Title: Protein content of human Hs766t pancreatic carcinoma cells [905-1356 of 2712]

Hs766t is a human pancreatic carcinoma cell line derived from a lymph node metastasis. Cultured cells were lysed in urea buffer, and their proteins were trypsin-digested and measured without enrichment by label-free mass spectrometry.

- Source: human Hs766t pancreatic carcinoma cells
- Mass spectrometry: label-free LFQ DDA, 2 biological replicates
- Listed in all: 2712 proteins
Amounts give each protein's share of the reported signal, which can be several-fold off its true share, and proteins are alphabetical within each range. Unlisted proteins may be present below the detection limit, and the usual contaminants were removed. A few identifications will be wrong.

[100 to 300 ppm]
ABHD14B (Putative protein-lysine deacylase ABHD14B); ADSL (Adenylosuccinate lyase); AFG3L2 (Mitochondrial inner membrane m-AAA protease component AFG3L2); AGRN (Agrin); AIMP2 (Aminoacyl tRNA synthase complex-interacting multifunctional protein 2); AIP (AH receptor-interacting protein); AK1 (Adenylate kinase isoenzyme 1); AK3 (GTP:AMP phosphotransferase AK3, mitochondrial); AKR7A2 (Aflatoxin B1 aldehyde reductase member 2); ALDH3A2 (Aldehyde dehydrogenase family 3 member A2); ALYREF (THO complex subunit 4); AP1G1 (AP-1 complex subunit gamma-1); APEH (Acylamino-acid-releasing enzyme); APLP2 (Amyloid beta precursor like protein 2); ARHGAP18 (Rho GTPase-activating protein 18); ATP2B4 (Plasma membrane calcium-transporting ATPase 4); ATP5ME (ATP synthase F(0) complex subunit e, mitochondrial); ATP5MK (ATP synthase F(0) complex subunit k, mitochondrial); ATXN10 (Ataxin-10); ATXN2L (Ataxin-2-like protein); BSG (Basigin); BTF3 (Transcription factor BTF3); CAMK2D (Calcium/calmodulin-dependent protein kinase type II subunit delta); CARS1 (Cysteine--tRNA ligase, cytoplasmic); CBR3 (Carbonyl reductase [NADPH] 3); CD47 (Leukocyte surface antigen CD47); CDH5 (Cadherin-5); CDV3 (Protein CDV3 homolog).
CHCHD3 (MICOS complex subunit MIC19); CLEC2B (C-type lectin domain family 2 member B); CLINT1 (Clathrin interactor 1); CNBP (CCHC-type zinc finger nucleic acid binding protein); CNDP2 (Cytosolic non-specific dipeptidase); CNN3 (Calponin-3); COMT (Catechol O-methyltransferase); CPT1A (Carnitine O-palmitoyltransferase 1, liver isoform); CSNK2B (Casein kinase II subunit beta); CTSA (Lysosomal protective protein); CYCS (Cytochrome c); CYFIP1 (Cytoplasmic FMR1-interacting protein 1); CYRIB (CYFIP-related Rac1 interactor B); DAZAP1 (DAZ-associated protein 1); DCTN1 (Dynactin subunit 1); DDAH1 (N(G),N(G)-dimethylarginine dimethylaminohydrolase 1); DKC1 (H/ACA ribonucleoprotein complex subunit DKC1); DNAJA2 (DnaJ homolog subfamily A member 2); DNAJB11 (DnaJ homolog subfamily B member 11); DPP4 (Dipeptidyl peptidase 4); DSG2 (Desmoglein-2); DYNLRB1/DYNLRB2 (Dynein light chain roadblock-type 1); ECE1 (Endothelin-converting enzyme 1); EDC4 (Enhancer of mRNA-decapping protein 4); EIF1AX/EIF1AY (Eukaryotic translation initiation factor 1A, X-chromosomal); EIF4B (Eukaryotic translation initiation factor 4B); ERLIN2 (Erlin-2); ESYT1 (Extended synaptotagmin-1).
ESYT2 (Extended synaptotagmin-2); FAU (Ubiquitin-like FUBI-ribosomal protein eS30 fusion protein); FBLN1 (Fibulin-1); FGFBP1 (Fibroblast growth factor-binding protein 1); FKBP2 (Peptidyl-prolyl cis-trans isomerase FKBP2); FLII (Protein flightless-1 homolog); FXR1 (RNA-binding protein FXR1); GBP1 (Guanylate-binding protein 1); GLG1 (Golgi apparatus protein 1); GLOD4 (Glyoxalase domain-containing protein 4); GNPDA1 (Glucosamine-6-phosphate deaminase 1); GORASP2 (Golgi reassembly-stacking protein 2); GRHPR (Glyoxylate reductase/hydroxypyruvate reductase); GRN (Progranulin); H1-0 (Histone H1.0); HADH (Hydroxyacyl-coenzyme A dehydrogenase, mitochondrial); HNRNPH3 (Heterogeneous nuclear ribonucleoprotein H3); HNRNPUL1 (Heterogeneous nuclear ribonucleoprotein U-like protein 1); HSD17B2 (17-beta-hydroxysteroid dehydrogenase type 2); IDH3A (Isocitrate dehydrogenase [NAD] subunit alpha, mitochondrial); INF2 (Inverted formin-2); ITGA3 (Integrin alpha-3); ITPA (Inosine triphosphate pyrophosphatase); JPT2 (Jupiter microtubule associated homolog 2); JUP (Junction plakoglobin); KLC1 (Kinesin light chain 1); KPNA2 (Importin subunit alpha-1); LAMP2 (Lysosome-associated membrane glycoprotein 2).
LETM1 (Mitochondrial proton/calcium exchanger protein); LNPEP (Leucyl-cystinyl aminopeptidase); LYPLA1 (Acyl-protein thioesterase 1); MAP2K2 (Dual specificity mitogen-activated protein kinase kinase 2); MCM2 (DNA replication licensing factor MCM2); MRPL12; MTDH (Protein LYRIC); NAA15 (N-alpha-acetyltransferase 15, NatA auxiliary subunit); NDRG3 (Protein NDRG3); NHERF1 (Na(+)/H(+) exchange regulatory cofactor NHE-RF1); NOP58 (Nucleolar protein 58); NPC2 (NPC intracellular cholesterol transporter 2); NRDC (Nardilysin); NUDT21 (Cleavage and polyadenylation specificity factor subunit 5); OCIAD2 (OCIA domain-containing protein 2); OXCT1 (Succinyl-CoA:3-ketoacid coenzyme A transferase 1, mitochondrial); PACSIN2 (Protein kinase C and casein kinase substrate in neurons protein 2); PAFAH1B1 (Platelet-activating factor acetylhydrolase IB subunit beta); PAFAH1B3 (Platelet-activating factor acetylhydrolase IB subunit alpha1); PARP4 (Protein mono-ADP-ribosyltransferase PARP4); PDAP1 (28 kDa heat- and acid-stable phosphoprotein); PDCD5 (Programmed cell death protein 5); PFKL (ATP-dependent 6-phosphofructokinase, liver type); PITPNB (Phosphatidylinositol transfer protein beta isoform); PLAA (Phospholipase A-2-activating protein); PLCB3 (1-phosphatidylinositol 4,5-bisphosphate phosphodiesterase beta-3); PML (Protein PML); PMPCA (Mitochondrial-processing peptidase subunit alpha).
PMPCB (Mitochondrial-processing peptidase subunit beta); PNPO (Pyridoxine-5'-phosphate oxidase); PPP1R14B (Protein phosphatase 1 regulatory subunit 14B); PPP1R7 (Protein phosphatase 1 regulatory subunit 7); PPP2R2A (Serine/threonine-protein phosphatase 2A 55 kDa regulatory subunit B alpha isoform); PRMT5 (Protein arginine N-methyltransferase 5); PSMA2 (Proteasome subunit alpha type-2); PSMB7 (Proteasome subunit beta type-7); PSMB8 (Proteasome subunit beta type-8); PSMB9 (Proteasome subunit beta type-9); PSMD10 (26S proteasome non-ATPase regulatory subunit 10); PSMD8 (26S proteasome non-ATPase regulatory subunit 8); PTGR1 (Prostaglandin reductase 1); PYCR1 (Pyrroline-5-carboxylate reductase 1, mitochondrial); PYCR2 (Pyrroline-5-carboxylate reductase 2); RAB1B (Ras-related protein Rab-1B); RAD50 (DNA repair protein RAD50); RANBP2 (E3 SUMO-protein ligase RanBP2); RBBP4 (Histone-binding protein RBBP4); RBM25 (RNA-binding protein 25); RBM39 (RNA-binding protein 39); RDX (Radixin); RPL39P5/RPL39 (Putative ribosomal protein eL39-like 5); RSL1D1 (Ribosomal L1 domain-containing protein 1); SCAMP3 (Secretory carrier-associated membrane protein 3); SDF4 (45 kDa calcium-binding protein); SEC22B (Vesicle-trafficking protein SEC22b); SEC23A (Protein transport protein Sec23A).
SEC24C (Protein transport protein Sec24C); SF1 (Splicing factor 1); SF3A3 (Splicing factor 3A subunit 3); SFXN1 (Sideroflexin-1); SFXN3 (Sideroflexin-3); SH3BGRL (Adapter SH3BGRL); SLC25A1 (Tricarboxylate transport protein, mitochondrial); SLC25A11 (Mitochondrial 2-oxoglutarate/malate carrier protein); SLC25A13 (Electrogenic aspartate/glutamate antiporter SLC25A13, mitochondrial); SMC3 (Structural maintenance of chromosomes protein 3); SNRNP200 (U5 small nuclear ribonucleoprotein 200 kDa helicase); SNRPA1 (U2 small nuclear ribonucleoprotein A'); SNX12 (Sorting nexin-12); SNX3 (Sorting nexin-3); SORD (Sorbitol dehydrogenase); SPR (Sepiapterin reductase); SRP72 (Signal recognition particle subunit SRP72); SRRM2 (Serine/arginine repetitive matrix protein 2); SRRT (Serrate RNA effector molecule homolog); STAT3 (Signal transducer and activator of transcription 3); SUCLG1 (Succinate--CoA ligase [ADP/GDP-forming] subunit alpha, mitochondrial); SUMO1 (Small ubiquitin-related modifier 1); TFG (Protein TFG); TIMM13 (Mitochondrial import inner membrane translocase subunit Tim13); TJP1 (Tight junction protein 1); TMX1 (Thioredoxin-related transmembrane protein 1); TOMM22 (Mitochondrial import receptor subunit TOM22 homolog); TOMM70 (Mitochondrial import receptor subunit TOM70).
TPM2 (Tropomyosin beta chain); TRIM29 (Tripartite motif-containing protein 29); TUBB3 (Tubulin beta-3 chain); TWF1 (Twinfilin-1); TWF2 (Twinfilin-2); TXLNA (Alpha-taxilin); TXNDC12 (Thioredoxin domain-containing protein 12); U2AF1 (Splicing factor U2AF 35 kDa subunit); UCHL5 (Ubiquitin carboxyl-terminal hydrolase isozyme L5); UGDH (UDP-glucose 6-dehydrogenase); UGGT1 (UDP-glucose:glycoprotein glucosyltransferase 1); UQCRH (Cytochrome b-c1 complex subunit 6, mitochondrial); UQCRQ (Cytochrome b-c1 complex subunit 8); USP14 (Ubiquitin carboxyl-terminal hydrolase 14); VAPA (Vesicle-associated membrane protein-associated protein A); VAPB (Vesicle-associated membrane protein-associated protein B/C); VASP (Vasodilator-stimulated phosphoprotein); VBP1 (Prefoldin subunit 3); YBX3 (Y-box-binding protein 3); ZC3HAV1 (Zinc finger CCCH-type antiviral protein 1).

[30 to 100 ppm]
ABCF2 (ATP-binding cassette sub-family F member 2); ACAA1 (3-ketoacyl-CoA thiolase, peroxisomal); ACIN1 (Apoptotic chromatin condensation inducer in the nucleus); ACSL4 (Long-chain-fatty-acid--CoA ligase 4); ACY1 (Aminoacylase-1); ADAM10 (Disintegrin and metalloproteinase domain-containing protein 10); ADRM1 (Proteasomal ubiquitin receptor ADRM1); AFAP1L2 (Actin filament-associated protein 1-like 2); AGPS (Alkyldihydroxyacetonephosphate synthase, peroxisomal); AGR2 (Anterior gradient protein 2 homolog).
AHCYL1 (S-adenosylhomocysteine hydrolase-like protein 1); ANK1 (Ankyrin-1); ANP32E (Acidic leucine-rich nuclear phosphoprotein 32 family member E); AP2M1 (AP-2 complex subunit mu); AP3B1 (AP-3 complex subunit beta-1); API5 (Apoptosis inhibitor 5); ARFGEF2 (Brefeldin A-inhibited guanine nucleotide-exchange protein 2); ASPH (Aspartyl/asparaginyl beta-hydroxylase); ATP5IF1 (ATPase inhibitor, mitochondrial); ATP5MG (ATP synthase F(0) complex subunit g, mitochondrial).
ATP6V0D1 (V-type proton ATPase subunit d 1); ATP6V1B2 (V-type proton ATPase subunit B, brain isoform); ATP6V1E1 (V-type proton ATPase subunit E 1); BAG6 (Large proline-rich protein BAG6); BLVRA (Biliverdin reductase A); BPNT1 (3'(2'),5'-bisphosphate nucleotidase 1); BZW2 (eIF5-mimic protein 1); C11orf54 (Ester hydrolase C11orf54); CAB39 (Calcium-binding protein 39); CAVIN3 (Caveolae-associated protein 3).
CBX5 (Chromobox protein homolog 5); CCDC6 (Coiled-coil domain-containing protein 6); CD99 (CD99 antigen); CERS2 (Ceramide synthase 2); CHCHD2/CHCHD2P9 (Coiled-coil-helix-coiled-coil-helix domain-containing protein 2); CHORDC1 (Cysteine and histidine-rich domain-containing protein 1); CIAPIN1 (Anamorsin); CISD1 (CDGSH iron-sulfur domain-containing protein 1); CKAP5 (Cytoskeleton-associated protein 5); CMBL (Carboxymethylenebutenolidase homolog).
CNP (2',3'-cyclic-nucleotide 3'-phosphodiesterase); COPS3 (COP9 signalosome complex subunit 3); COPS4 (COP9 signalosome complex subunit 4); COPZ1 (Coatomer subunit zeta-1); COX6B1 (Cytochrome c oxidase subunit 6B1); COX6C (Cytochrome c oxidase subunit 6C); CPOX (Oxygen-dependent coproporphyrinogen-III oxidase, mitochondrial); CPSF6 (Cleavage and polyadenylation specificity factor subunit 6); CPSF7 (Cleavage and polyadenylation specificity factor subunit 7); CRACDL (CRACD-like protein).
CRAT (Carnitine O-acetyltransferase); CROT (Peroxisomal carnitine O-octanoyltransferase); CSNK2A1/CSNK2A3 (Casein kinase II subunit alpha); CSTB (Cystatin-B); DBN1 (Drebrin); DDX19A (ATP-dependent RNA helicase DDX19A); DDX42 (ATP-dependent RNA helicase DDX42); DDX46 (Probable ATP-dependent RNA helicase DDX46); DNAJA3 (DnaJ homolog subfamily A member 3, mitochondrial); DNAJB1 (DnaJ homolog subfamily B member 1).
DNM2 (Dynamin-2); DNPEP (Aspartyl aminopeptidase); DPM1 (Dolichol-phosphate mannosyltransferase subunit 1); DPP9 (Dipeptidyl peptidase 9); DYNC1LI2 (Cytoplasmic dynein 1 light intermediate chain 2); ECPAS (Proteasome adapter and scaffold protein ECM29); ECSCR (Endothelial cell-specific chemotaxis regulator); EEA1 (Early endosome antigen 1); EFNB1 (Ephrin-B1); EIF3J (Eukaryotic translation initiation factor 3 subunit J).
EIF4E (Eukaryotic translation initiation factor 4E); EIF5B (Eukaryotic translation initiation factor 5B); ERAP1 (Endoplasmic reticulum aminopeptidase 1); ERGIC1 (Endoplasmic reticulum-Golgi intermediate compartment protein 1); FABP5 (Fatty acid-binding protein 5); FAF2 (FAS-associated factor 2); FAM114A1 (Protein NOXP20); FAT2 (Protocadherin Fat 2); FBP1 (Fructose-1,6-bisphosphatase 1); FDXR (NADPH:adrenodoxin oxidoreductase, mitochondrial).
FEN1 (Flap endonuclease 1); FLNC (Filamin-C); FNDC3A (Fibronectin type-III domain-containing protein 3A); GCLM (Glutamate--cysteine ligase regulatory subunit); GET3 (ATPase GET3); GFM1 (Elongation factor G, mitochondrial); GLUL (Glutamine synthetase); GNAI3 (Guanine nucleotide-binding protein G(i) subunit alpha-3); GNAS (Guanine nucleotide-binding protein G(s) subunit alpha isoforms short); GOLGA3 (Golgin subfamily A member 3).
GPS1 (COP9 signalosome complex subunit 1); GTF2I (General transcription factor II-I); GUK1 (Guanylate kinase); HAT1 (Histone acetyltransferase type B catalytic subunit); HDAC1 (Histone deacetylase 1); HIBADH (3-hydroxyisobutyrate dehydrogenase, mitochondrial); HINT2 (Adenosine 5'-monophosphoramidase HINT2); HK2 (Hexokinase-2); HMOX2 (Heme oxygenase 2); HPCAL1 (Hippocalcin-like protein 1).
HSPA4L (Heat shock 70 kDa protein 4L); IFI16 (Gamma-interferon-inducible protein 16); IGF2BP3 (Insulin-like growth factor 2 mRNA-binding protein 3); IGFBP4 (Insulin-like growth factor-binding protein 4); ITGA2 (Integrin alpha-2); ITGAV (Integrin alpha-V); KGD4 (Alpha-ketoglutarate dehydrogenase component 4); KPNA4 (Importin subunit alpha-3); LACTB2 (Endoribonuclease LACTB2); LDLR (Low-density lipoprotein receptor).
LSM3 (U6 snRNA-associated Sm-like protein LSm3); LUZP1 (Leucine zipper protein 1); MAGOH (Protein mago nashi homolog); MAP2K1 (Dual specificity mitogen-activated protein kinase kinase 1); MCM3 (DNA replication licensing factor MCM3); MCM4 (DNA replication licensing factor MCM4); MCM5 (DNA replication licensing factor MCM5); MCM6 (DNA replication licensing factor MCM6); MCM7 (DNA replication licensing factor MCM7); MCTS1 (Malignant T-cell-amplified sequence 1).
MLEC (Malectin); MPST (3-mercaptopyruvate sulfurtransferase); MRE11 (Double-strand break repair protein MRE11); MRPS23 (Small ribosomal subunit protein mS23); MTHFD1L (Monofunctional C1-tetrahydrofolate synthase, mitochondrial); MYG1 (MYG1 exonuclease); NAPA (Alpha-soluble NSF attachment protein); NAXE (NAD(P)H-hydrate epimerase); NDUFA5 (NADH dehydrogenase [ubiquinone] 1 alpha subcomplex subunit 5); NDUFA8 (NADH dehydrogenase [ubiquinone] 1 alpha subcomplex subunit 8).
NDUFAF3 (NADH dehydrogenase [ubiquinone] 1 alpha subcomplex assembly factor 3); NDUFB10 (NADH dehydrogenase [ubiquinone] 1 beta subcomplex subunit 10); NDUFS2 (NADH dehydrogenase [ubiquinone] iron-sulfur protein 2, mitochondrial); NDUFS3 (NADH dehydrogenase [ubiquinone] iron-sulfur protein 3, mitochondrial); NEDD8 (Ubiquitin-like protein NEDD8); NHERF2 (Na(+)/H(+) exchange regulatory cofactor NHE-RF2); NIT2 (Omega-amidase NIT2); NME3 (Nucleoside diphosphate kinase 3); NMT1 (Glycylpeptide N-tetradecanoyltransferase 1); NOMO2/NOMO3 (BOS complex subunit NOMO2).
NOP56 (Nucleolar protein 56); NUP155 (Nuclear pore complex protein Nup155); NUP205 (Nuclear pore complex protein Nup205); OGFR (Opioid growth factor receptor); OPA1 (Dynamin-like GTPase OPA1, mitochondrial); OSBP (Oxysterol-binding protein 1); P3H1 (Prolyl 3-hydroxylase 1); P4HA1 (Prolyl 4-hydroxylase subunit alpha-1); PBK (Lymphokine-activated killer T-cell-originated protein kinase); PCDH1 (Protocadherin-1).
PCK2 (Phosphoenolpyruvate carboxykinase [GTP], mitochondrial); PCMT1 (Protein-L-isoaspartate(D-aspartate) O-methyltransferase); PDLIM7 (PDZ and LIM domain protein 7); PEPD (Xaa-Pro dipeptidase); PFDN1 (Prefoldin subunit 1); PFDN4 (Prefoldin subunit 4); PFDN5 (Prefoldin subunit 5); PFKM (ATP-dependent 6-phosphofructokinase, muscle type); PFN2 (Profilin-2); PGM2 (Phosphopentomutase).
PGRMC1 (Membrane-associated progesterone receptor component 1); PGRMC2 (Membrane-associated progesterone receptor component 2); PHF6 (PHD finger protein 6); PHPT1 (14 kDa phosphohistidine phosphatase); PICALM (Phosphatidylinositol-binding clathrin assembly protein); PIN1 (Peptidyl-prolyl cis-trans isomerase NIMA-interacting 1); PITRM1 (Presequence protease, mitochondrial); PKP2 (Plakophilin-2); PLOD3 (Multifunctional procollagen lysine hydroxylase and glycosyltransferase LH3); PLPBP (Pyridoxal phosphate homeostasis protein).
POR (NADPH--cytochrome P450 reductase); PPIF (Peptidyl-prolyl cis-trans isomerase F, mitochondrial); PPIH (Peptidyl-prolyl cis-trans isomerase H); PPL (Periplakin); PPM1G (Protein phosphatase 1G); PPME1 (Protein phosphatase methylesterase 1); PPP1CB (Serine/threonine-protein phosphatase PP1-beta catalytic subunit); PPP1R18 (Phostensin); PPP5C (Serine/threonine-protein phosphatase 5); PRKAR1A (cAMP-dependent protein kinase type I-alpha regulatory subunit).
PRKAR2A (cAMP-dependent protein kinase type II-alpha regulatory subunit); PRNP (Major prion protein); PROCR (Endothelial protein C receptor); PRPF6 (Pre-mRNA-processing factor 6); PSMB5 (Proteasome subunit beta type-5); PSMB6 (Proteasome subunit beta type-6); PSMD14 (26S proteasome non-ATPase regulatory subunit 14); PSMD7 (26S proteasome non-ATPase regulatory subunit 7); PSME3 (Proteasome activator complex subunit 3); PUS7 (Pseudouridylate synthase 7 homolog).
PXN (Paxillin); RALB (Ras-related protein Ral-B); RAP1GDS1 (Rap1 GTPase-GDP dissociation stimulator 1); RBM8A (RNA-binding protein 8A); RECQL (ATP-dependent DNA helicase Q1); RER1 (Protein RER1); RIGI (Antiviral innate immune response receptor RIG-I); RPRD1B (Regulation of nuclear pre-mRNA domain-containing protein 1B); RTN3 (Reticulon-3); RTRAF (RNA transcription, translation and transport factor protein).
SAE1 (SUMO-activating enzyme subunit 1); SAFB (Scaffold attachment factor B1); SAMD9 (Sterile alpha motif domain-containing protein 9); SEC61A1 (Protein transport protein Sec61 subunit alpha isoform 1); SEC61B (Protein transport protein Sec61 subunit beta); SERPINB1 (Leukocyte elastase inhibitor); SLC38A2 (Sodium-coupled neutral amino acid symporter 2); SMC2 (Structural maintenance of chromosomes protein 2); SMC4 (Structural maintenance of chromosomes protein 4); SMS (Spermine synthase).
SNRPA (U1 small nuclear ribonucleoprotein A); SNRPD1 (Small nuclear ribonucleoprotein Sm D1); SNX1 (Sorting nexin-1); SNX6 (Sorting nexin-6); SOD2 (Superoxide dismutase [Mn], mitochondrial); SP100 (Nuclear autoantigen Sp-100); SPATS2L (SPATS2-like protein); SRP14 (Signal recognition particle 14 kDa protein); SRP68 (Signal recognition particle subunit SRP68); SRP9 (Signal recognition particle 9 kDa protein).
STK10 (Serine/threonine-protein kinase 10); STK24 (Serine/threonine-protein kinase 24); STT3A (Dolichyl-diphosphooligosaccharide--protein glycosyltransferase subunit STT3A); SUCLG2 (Succinate--CoA ligase [GDP-forming] subunit beta, mitochondrial); SULF1 (Extracellular sulfatase Sulf-1); SUMO2 (Small ubiquitin-related modifier 2); SURF4 (Surfeit locus protein 4); TAF15 (TATA-binding protein-associated factor 2N); TAP1 (Antigen peptide transporter 1); TAX1BP3 (Tax1-binding protein 3).
TCEA1 (Transcription elongation factor A protein 1); TCIRG1 (V-type proton ATPase 116 kDa subunit a 3); TCOF1 (Treacle protein); THBS1 (Thrombospondin-1); TICAM2/TMED7 (TIR domain-containing adapter molecule 2); TM9SF2 (Transmembrane 9 superfamily member 2); TM9SF3 (Transmembrane 9 superfamily member 3); TM9SF4 (Transmembrane 9 superfamily member 4); TMEM43 (Transmembrane protein 43); TNS4 (Tensin-4).
TOMM40 (Mitochondrial import receptor subunit TOM40 homolog); TOR1AIP1 (Torsin-1A-interacting protein 1); TPM1 (Tropomyosin alpha-1 chain); TPP2 (Tripeptidyl-peptidase 2); TRA2B (Transformer-2 protein homolog beta); TRMT10C (tRNA methyltransferase 10 homolog C); TSN (Translin); TSPAN6 (Tetraspanin-6); UBA2 (SUMO-activating enzyme subunit 2); UBA3 (NEDD8-activating enzyme E1 catalytic subunit).
UBE2K (Ubiquitin-conjugating enzyme E2 K); UBE2M (NEDD8-conjugating enzyme Ubc12); UBR4 (E3 ubiquitin-protein ligase UBR4); UFD1 (Ubiquitin recognition factor in ER-associated degradation protein 1); UFL1 (E3 UFM1-protein ligase 1); UFM1 (Ubiquitin-fold modifier 1); UQCR10 (Cytochrome b-c1 complex subunit 9); USP7 (Ubiquitin carboxyl-terminal hydrolase 7); VPS4B (Vacuolar protein sorting-associated protein 4B); WDR77 (Methylosome protein WDR77).
XPNPEP1 (Xaa-Pro aminopeptidase 1); XRN2 (5'-3' exoribonuclease 2); ZNF326 (DBIRD complex subunit ZNF326); ZNRD2 (Protein ZNRD2).